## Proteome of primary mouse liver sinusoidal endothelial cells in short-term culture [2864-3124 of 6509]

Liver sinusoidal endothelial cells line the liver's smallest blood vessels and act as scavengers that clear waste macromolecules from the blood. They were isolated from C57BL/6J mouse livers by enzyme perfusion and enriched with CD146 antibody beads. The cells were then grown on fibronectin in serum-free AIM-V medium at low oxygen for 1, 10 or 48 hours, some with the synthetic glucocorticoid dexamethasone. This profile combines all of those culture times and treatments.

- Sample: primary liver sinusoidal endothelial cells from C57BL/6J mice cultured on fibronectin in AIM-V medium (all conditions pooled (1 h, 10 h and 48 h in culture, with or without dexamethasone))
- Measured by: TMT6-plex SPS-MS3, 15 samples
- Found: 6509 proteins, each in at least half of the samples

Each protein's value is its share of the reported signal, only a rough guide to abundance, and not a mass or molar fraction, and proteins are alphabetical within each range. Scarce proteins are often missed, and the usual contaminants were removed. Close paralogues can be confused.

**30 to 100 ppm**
gene	protein
Aamdc	Mth938 domain-containing protein
Aass	Alpha-aminoadipic semialdehyde synthase, mitochondrial
Abcb1b/Abcb1a	ATP-dependent translocase ABCB1
Abcf3	ATP-binding cassette sub-family F member 3
Acad8	Isobutyryl-CoA dehydrogenase, mitochondrial
Acat2	Acetyl-CoA acetyltransferase, cytosolic
Actl6a	Actin-like protein 6A
Acy1	Aminoacylase-1
Adamts4	A disintegrin and metalloproteinase with thrombospondin motifs 4
Adgrg3	Adhesion G protein-coupled receptor G3
Agps	Alkyldihydroxyacetonephosphate synthase, peroxisomal
Akt1	RAC-alpha serine/threonine-protein kinase
Aldh1b1	Aldehyde dehydrogenase X, mitochondrial
Alg1	Chitobiosyldiphosphodolichol beta-mannosyltransferase
Als2	Alsin
Ap3m1	AP-3 complex subunit mu-1
Ap3s1	AP-3 complex subunit sigma-1
Arf5	ADP-ribosylation factor 5
Armcx2	Armadillo repeat-containing X-linked protein 2
Ascc3	Activating signal cointegrator 1 complex subunit 3
Asf1a	Histone chaperone ASF1A
Atg4b	Cysteine protease ATG4B
Atl2	Atlastin-2
Atp11b	Phospholipid-transporting ATPase IF
Atp5me	ATP synthase F(0) complex subunit e, mitochondrial
Atp6v0a2	V-type proton ATPase 116 kDa subunit a 2
Atrn	Attractin
Bcap29	B-cell receptor-associated protein 29
Bgn	Biglycan
Bles03	UPF0696 protein C11orf68 homolog
Bop1	Ribosome biogenesis protein BOP1
Brk1	Protein BRICK1
C3	Complement C3
Ca2	Carbonic anhydrase 2
Calcoco1	Calcium-binding and coiled-coil domain-containing protein 1
Cask	Peripheral plasma membrane protein CASK
Casp7	Caspase-7
Ccdc12	Coiled-coil domain-containing protein 12
Ccdc43	Coiled-coil domain-containing protein 43
Cd34	Hematopoietic progenitor cell antigen CD34
Cd63	CD63 antigen
Cdh13	Cadherin-13
Celf1	CUGBP Elav-like family member 1
Chdh	Choline dehydrogenase, mitochondrial
Chid1	Chitinase domain-containing protein 1
Chmp3	Charged multivesicular body protein 3
Cib1	Calcium and integrin-binding protein 1
Cmtm3	CKLF-like MARVEL transmembrane domain-containing protein 3
Cmtm6	CKLF-like MARVEL transmembrane domain-containing protein 6
Col4a1	Collagen alpha-1(IV) chain
Commd8	COMM domain-containing protein 8
Cp	Ceruloplasmin
Cpd	Carboxypeptidase D
Cpsf2	Cleavage and polyadenylation specificity factor subunit 2
Creb1	Cyclic AMP-responsive element-binding protein 1
Crot	Peroxisomal carnitine O-octanoyltransferase
Cstf3	Cleavage stimulation factor subunit 3
Cybc1	Cytochrome b-245 chaperone 1
Cyp1a1	Cytochrome P450 1A1
Dad1	Dolichyl-diphosphooligosaccharide--protein glycosyltransferase subunit DAD1
Dapk3	Death-associated protein kinase 3
Dcaf7	DDB1- and CUL4-associated factor 7
Dcaf8	DDB1- and CUL4-associated factor 8
Ddx3y	ATP-dependent RNA helicase DDX3Y
Dhrs4	Dehydrogenase/reductase SDR family member 4
Dis3	Exosome complex exonuclease RRP44
Dmd	Dystrophin
Dnajc9	DnaJ homolog subfamily C member 9
Dpf2	Zinc finger protein ubi-d4
Drg1	Developmentally-regulated GTP-binding protein 1
Dse	Dermatan-sulfate epimerase
Dus3l	tRNA-dihydrouridine(47) synthase [NAD(P)(+)]-like
Dusp23	Dual specificity protein phosphatase 23
Ecm1	Extracellular matrix protein 1
Eif3m	Eukaryotic translation initiation factor 3 subunit M
Ercc2	General transcription and DNA repair factor IIH helicase subunit XPD
Erlec1	Endoplasmic reticulum lectin 1
Fam114a1	Protein Noxp20
Folr2	Folate receptor beta
Fosl2	Fos-related antigen 2
Frg1	Protein FRG1
Gatad2a	Transcriptional repressor p66 alpha
Gatd1	Glutamine amidotransferase-like class 1 domain-containing protein 1
Gdpd1	Lysophospholipase D GDPD1
Ghitm	Growth hormone-inducible transmembrane protein
Gigyf2	GRB10-interacting GYF protein 2
Gimap1	GTPase IMAP family member 1
Gimap5	GTPase IMAP family member 5
Glipr2	Golgi-associated plant pathogenesis-related protein 1
Glmp	Glycosylated lysosomal membrane protein
Gmppb	Mannose-1-phosphate guanylyltransferase catalytic subunit beta
Gnl1	Guanine nucleotide-binding protein-like 1
Gnl3	Guanine nucleotide-binding protein-like 3
Grap	GRB2-related adapter protein
Grwd1	Glutamate-rich WD repeat-containing protein 1
Gtf2f1	General transcription factor IIF subunit 1
Hal	Histidine ammonia-lyase
Hbs1l	HBS1-like protein
Hdac2	Histone deacetylase 2
Hdac6	Protein deacetylase HDAC6
Hint2	Adenosine 5'-monophosphoramidase HINT2
Hspa2	Heat shock-related 70 kDa protein 2
Iah1	Isoamyl acetate-hydrolyzing esterase 1 homolog
Igkv9-120	Immunoglobulin kappa chain variable 9-120
Ilkap	Integrin-linked kinase-associated serine/threonine phosphatase 2C
Irag2	Inositol 1,4,5-triphosphate receptor associated 2
Irf3	Interferon regulatory factor 3
Isg20	Interferon-stimulated gene 20 kDa protein
Itpa	Inosine triphosphate pyrophosphatase
Jpt2	Jupiter microtubule associated homolog 2
Kdm1a	Lysine-specific histone demethylase 1A
Kdr	Vascular endothelial growth factor receptor 2
Khdrbs3	KH domain-containing, RNA-binding, signal transduction-associated protein 3
Kif3b	Kinesin-like protein KIF3B
Klc4	Kinesin light chain 4
Lamb2	Laminin subunit beta-2
Lcp2	Lymphocyte cytosolic protein 2
Leo1	RNA polymerase-associated protein LEO1
Lifr	Leukemia inhibitory factor receptor
Limd1	LIM domain-containing protein 1
Lsm4	U6 snRNA-associated Sm-like protein LSm4
Lsm6	U6 snRNA-associated Sm-like protein LSm6
Ltn1	E3 ubiquitin-protein ligase listerin
Magt1	Dolichyl-diphosphooligosaccharide--protein glycosyltransferase subunit MAGT1
Mapk9	Mitogen-activated protein kinase 9
Mccc2	Methylcrotonoyl-CoA carboxylase beta chain, mitochondrial
Mcm4	DNA replication licensing factor MCM4
Mff	Mitochondrial fission factor
Mfsd1	Lysosomal dipeptide transporter MFSD1
Mgat5	Alpha-1,6-mannosylglycoprotein 6-beta-N-acetylglucosaminyltransferase A
Mier1	Mesoderm induction early response protein 1
Mlec	Malectin
Mpeg1	Macrophage-expressed gene 1 protein
Mpi	Mannose-6-phosphate isomerase
Mpst	3-mercaptopyruvate sulfurtransferase
Mrpl37	Large ribosomal subunit protein mL37
Mrps9	Small ribosomal subunit protein uS9m
Mtch1	Mitochondrial carrier homolog 1
Mthfs	5-formyltetrahydrofolate cyclo-ligase
Mtm1	Myotubularin
Mtmr9	Myotubularin-related protein 9
Mtx1	Metaxin-1
Myd88	Myeloid differentiation primary response protein MyD88
Mylk	Myosin light chain kinase, smooth muscle
Nceh1	Neutral cholesterol ester hydrolase 1
Nckipsd	NCK-interacting protein with SH3 domain
Ndufa13	NADH dehydrogenase [ubiquinone] 1 alpha subcomplex subunit 13
Ndufa2	NADH dehydrogenase [ubiquinone] 1 alpha subcomplex subunit 2
Ndufaf2	NADH dehydrogenase [ubiquinone] 1 alpha subcomplex assembly factor 2
Ndufb10	NADH dehydrogenase [ubiquinone] 1 beta subcomplex subunit 10
Ndufs5	NADH dehydrogenase [ubiquinone] iron-sulfur protein 5
Nectin2	Nectin-2
Nfia	Nuclear factor 1 A-type
Nfib	Nuclear factor 1 B-type
Nhlrc3	NHL repeat-containing protein 3
Nhsl2	NHS-like protein 2
Nop2	28S rRNA (cytosine-C(5))-methyltransferase
Nrp1	Neuropilin-1
Numbl	Numb-like protein
Nup37	Nucleoporin Nup37
Nup62	Nuclear pore glycoprotein p62
Nutf2	Nuclear transport factor 2
Olr1	Oxidized low-density lipoprotein receptor 1
Oplah	5-oxoprolinase
Pabpc4	Polyadenylate-binding protein
Pak1ip1	p21-activated protein kinase-interacting protein 1
Pawr	PRKC apoptosis WT1 regulator protein
Pbdc1	Protein PBDC1
Pbrm1	Protein polybromo-1
Pgp	Glycerol-3-phosphate phosphatase
Pitpnm2	Membrane-associated phosphatidylinositol transfer protein 2
Plekha2	Pleckstrin homology domain-containing family A member 2
Plvap	Plasmalemma vesicle-associated protein
Pnpt1	Polyribonucleotide nucleotidyltransferase 1, mitochondrial
Pofut2	GDP-fucose protein O-fucosyltransferase 2
Poglut3	Protein O-glucosyltransferase 3
Pold1	DNA polymerase delta catalytic subunit
Ppil4	Peptidyl-prolyl cis-trans isomerase-like 4
Ppp4r3a	Serine/threonine-protein phosphatase 4 regulatory subunit 3A
Ppwd1	Peptidylprolyl isomerase domain and WD repeat-containing protein 1
Praf2	PRA1 family protein 2
Prex2	Phosphatidylinositol 3,4,5-trisphosphate-dependent Rac exchanger 2 protein
Prkab1	5'-AMP-activated protein kinase subunit beta-1
Prkaca	cAMP-dependent protein kinase catalytic subunit alpha
Pros1	Vitamin K-dependent protein S
Prp4k	Serine/threonine-protein kinase PRP4 homolog
Psme4	Proteasome activator complex subunit 4
Ptgr2	Prostaglandin reductase 2
Ptp4a2	Protein tyrosine phosphatase type IVA 2
Ptrh2	Peptidyl-tRNA hydrolase 2, mitochondrial
Rab13	Ras-related protein Rab-13
Rab4b	Ras-related protein Rab-4B
Rab5b	Ras-related protein Rab-5B
Rabl6	Rab-like protein 6
Rapgef2	Rap guanine nucleotide exchange factor 2
Rasa3	Ras GTPase-activating protein 3
Rasgrp2	RAS guanyl-releasing protein 2
Rbm5	RNA-binding protein 5
Rcc1	Regulator of chromosome condensation
Rcn3	Reticulocalbin-3
Rdh14	Retinol dehydrogenase 14
Retn	Resistin
Rftn1	Raftlin
Rp2	Protein XRP2
Rpl35	Large ribosomal subunit protein uL29
Rptor	Regulatory-associated protein of mTOR
Rwdd1	RWD domain-containing protein 1
Scaf11	SR-related CTD-associated factor 11
Scamp2	Secretory carrier-associated membrane protein 2
Sco1	Protein SCO1 homolog, mitochondrial
Sde2	Splicing regulator SDE2
Seh1l	Nucleoporin SEH1
Sephs2	Selenide, water dikinase 2
Serpine1	Plasminogen activator inhibitor 1
Sh3bp1	SH3 domain-binding protein 1
Siglec1	Sialoadhesin
Slc25a15	Mitochondrial ornithine transporter 1
Slc30a1	Proton-coupled zinc antiporter SLC30A1
Slc35a4	
Slc39a7	Zinc transporter SLC39A7
Smpdl3a	Cyclic GMP-AMP phosphodiesterase SMPDL3A
Snrpb2	U2 small nuclear ribonucleoprotein B''
Snx33	Sorting nexin-33
Spag7	Sperm-associated antigen 7
Spg21	Maspardin
Stoml2	Stomatin-like protein 2, mitochondrial
Stt3b	Dolichyl-diphosphooligosaccharide--protein glycosyltransferase subunit STT3B
Stx8	Syntaxin-8
Sugp1	SURP and G-patch domain-containing protein 1
Taco1	Translational activator of cytochrome c oxidase 1
Taok2	Serine/threonine-protein kinase TAO2
Tax1bp3	Tax1-binding protein 3
Tbc1d17	TBC1 domain family member 17
Tbc1d4	TBC1 domain family member 4
Tbcc	Tubulin-specific chaperone C
Tcaf2	TRPM8 channel-associated factor 2
Timm9	Mitochondrial import inner membrane translocase subunit Tim9
Tnik	Traf2 and NCK-interacting protein kinase
Tnpo2	Transportin-2
Tpk1	Thiamine pyrophosphokinase 1
Tprg1l	Tumor protein p63-regulated gene 1-like protein
Trex1	Three-prime repair exonuclease 1
Trim34a/Trim34b	E3 ubiquitin-protein ligase TRIM34A
Tsc22d2	TSC22 domain family protein 2
Tsnax	Translin-associated protein X
Txnip	Thioredoxin-interacting protein
Ubxn1	UBX domain-containing protein 1
Ubxn7	UBX domain-containing protein 7
Ufsp2	Ufm1-specific protease 2
Urod	Uroporphyrinogen decarboxylase
Usp25	Ubiquitin carboxyl-terminal hydrolase 25
Usp8	Ubiquitin carboxyl-terminal hydrolase 8
Washc3	WASH complex subunit 3
Wdr26	WD repeat-containing protein 26
Wipf2	WAS/WASL-interacting protein family member 2
Wtap	Pre-mRNA-splicing regulator WTAP
Yeats4	YEATS domain-containing protein 4
Zhx2	Zinc fingers and homeoboxes protein 2
Znf830	Zinc finger protein 830
Zw10	Centromere/kinetochore protein zw10 homolog
Zwint	Outer kinetochore KNL1 complex subunit ZWINT